## P0026H03.16-1 – Os02g0198300 protein in Oryza sativa [A0A0P0VFY5]

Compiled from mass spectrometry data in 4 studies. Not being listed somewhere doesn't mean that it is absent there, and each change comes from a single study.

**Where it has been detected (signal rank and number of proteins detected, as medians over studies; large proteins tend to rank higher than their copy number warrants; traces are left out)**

- leaf [rank 2200 of 7800 (3 studies, 1200 to 3800)]
- seedling [rank 1700 of 4200 (1 study)]
- seed [rank 2300 of 6000 (1 study)]

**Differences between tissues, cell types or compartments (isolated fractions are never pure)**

- seed vs leaf, in Oryza sativa: 2.3x lower (n=3)